Title: Dcp2 – m7GpppN-mRNA hydrolase in Mus musculus

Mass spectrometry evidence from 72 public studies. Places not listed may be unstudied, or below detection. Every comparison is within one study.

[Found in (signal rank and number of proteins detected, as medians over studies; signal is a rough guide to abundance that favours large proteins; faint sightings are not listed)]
pluripotent stem cells: #2500 of 7000 (1 study)
ML-1 cells: #2500 of 7000 (1 study)
B cells: #2700 of 7500 (1 study)
Th17 cells: #2700 of 6000 (1 study)
E0771 cells: #3100 of 6000 (1 study)
embryonic stem cells: #3200 of 5700 (14 studies, middle half 3000 to 3800)
bone marrow inflammatory monocytes: #3600 of 6700 (1 study)
colon epithelial cells: #3900 of 7700 (1 study)
spermatocytes: #3700 of 7000 (1 study)
bone marrow-derived macrophages: #4000 of 7800 (3 studies, 3700 to 5500)
MutuDC cells: #3700 of 6400 (1 study)
T cells: #3800 of 6800 (2 studies, 3200 to 4400)
spermatogonia: #3600 of 5900 (2 studies, 3100 to 4100)
B16-F10 cells: #4000 of 7400 (1 study)
Th2 cells: #4000 of 7200 (1 study)
Ba/F3 cells: #3300 of 4900 (1 study)
posterior presomitic mesoderm: #4200 of 7800 (1 study)
primary neurons: #4700 of 9200 (1 study)
CD8+ T cells: #4100 of 6800 (2 studies, 4000 to 4100)
round spermatids: #4200 of 7000 (1 study)
LLC cells: #3700 of 5500 (1 study)
lymph node T cells: #4200 of 7000 (1 study)
cortical neurons: #4800 of 8600 (1 study)
cerebral cortex: #4400 of 7000 (1 study)
CD4+ T cells: #4500 of 7100 (3 studies, 4200 to 5100)
testis: #5000 of 8600 (1 study)
NIH-3T3 cells: #4400 of 6800 (1 study)
spleen: #5000 of 8600 (2 studies, 5000 to 5100)
blood progenitor cells: #5000 of 8300 (1 study)
hepatoma cells: #5100 of 8600 (1 study)
activated B cells: #4900 of 7800 (2 studies, 4400 to 5300)
kidney: #4700 of 6800 (1 study)
anterior presomitic mesoderm: #4900 of 7500 (1 study)
somites: #5000 of 7500 (1 study)
embryonic fibroblasts: #5200 of 8200 (3 studies, 5100 to 5700)
embryo head: #5100 of 7400 (1 study)
podocytes: #5100 of 7400 (1 study)
fibroblasts: #5300 of 7900 (1 study)
glomeruli: #6000 of 9700 (1 study)
hippocampus: #5600 of 8400 (1 study)
IMG microglial cells: #5600 of 8100 (1 study)
brain: #6800 of 9900 (1 study)

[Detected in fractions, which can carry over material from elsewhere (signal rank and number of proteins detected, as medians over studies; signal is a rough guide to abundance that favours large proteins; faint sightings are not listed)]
pluripotent stem cells, chromatin: #860 of 5600 (1 study)

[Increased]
primary B cells from mouse lymph nodes | activated vs naive | 1.8x (n=3)
B cells purified from lymph nodes of adult C57BL/6 mice | anti-CD40 + IL-4 (40 h) vs naive | 3.9x (n=3)
B cells purified from lymph nodes of adult C57BL/6 mice | anti-IgM + anti-CD40 + IL-4 (40 h) vs naive | 2.7x (n=3)
B cells purified from lymph nodes of adult C57BL/6 mice | anti-IgM + IL-4 (40 h) vs naive | 2.5x (n=3)
EpCAM+ colonic epithelial cells sorted from distal colon of C57BL/6 mice | wild-type C. rodentium-attached cells (6 dpi) vs uninfected | 1.4x (n=3)
immortalized mouse embryonic fibroblasts | Clpp knockout vs control, both with non-targeting siRNA | quantified only in CLPP KO (n=3)
immortalized adult-derived mouse microglial (IMG) cells | LPS (24 h) vs untreated, in Kdm5b knockout cells | 1.5x (n=3)
immortalised bone marrow-derived macrophages (iBMDM) from mice, control sgRNA | LPS (12 h) vs untreated | quantified only in WT LPS 12 h (n=4)
intestinal epithelial cells isolated from the colon of mice | wild-type Citrobacter rodentium infection vs uninfected | 1.4x (n=2)
macrophages differentiated in culture from mouse Hoxb8 progenitors with M-CSF | LPS (100 ng/ml, 24 h) vs untrained | 2.1x (n=4)
macrophages differentiated in culture from mouse Hoxb8 progenitors with M-CSF | poly(I:C) (10 µg/ml, 24 h) vs untrained | 2.1x (n=4)
allograft tumors of mouse melanoma cells grown in C57BL/6 mice | Ndufs4 knockout vs non-targeting control | 1.5x (n=4)
mouse MH22a hepatoma cells | tirapazamine-resistant subline (kept in 5 µM tirapazamine) vs parental line | 1.4x (n=3)

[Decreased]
brain of C57BL/6J mice | 4 weeks vs 1 week of age | 2x (n=9)
primary cortical neurons cultured from E16.5 C57BL/6 mouse embryos | NMDA-induced chemical LTD vs untreated | 1.4x (n=4)
quiescent primary lung fibroblasts from mice, grown to confluence in culture | 32 °C vs 37 °C, both in 350 mOsm/l medium | 1.3x (n=2)
subcutaneous white adipose tissue of male C57BL/6J mice | cold (5 °C) vs thermoneutral (30 °C), 3 weeks | 1.6x (n=5)

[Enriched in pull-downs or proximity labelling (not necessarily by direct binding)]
anti-FLAG pull-downs from Eif4a2-knockout mouse embryonic stem cells | FLAG-Eif4a2 isoform 1 pull-down vs empty FLAG vector | 2.3x (n=3)

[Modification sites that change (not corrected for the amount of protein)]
S246 and/or S247 phosphorylation (Q9CYC6): mouse Ba/F3 pro-B cells expressing JAK2 | EPO vs untreated, wild-type JAK2 | quantified only in WT EPO (n=4)
S246 and/or S247 and/or S249 phosphorylation (Q9CYC6): quiescent primary lung fibroblasts from mice, grown to confluence in culture | 450 mOsm/l medium vs 350 mOsm/l control, both at 37 °C | 1.3x higher (n=2)
Y162 phosphotyrosine (Q9CYC6): mouse NMuMG mammary epithelial cells stably expressing the indicated construct | Fgfr2 lacking exon 18 vs full-length Fgfr2 | 1.9x higher (n=3)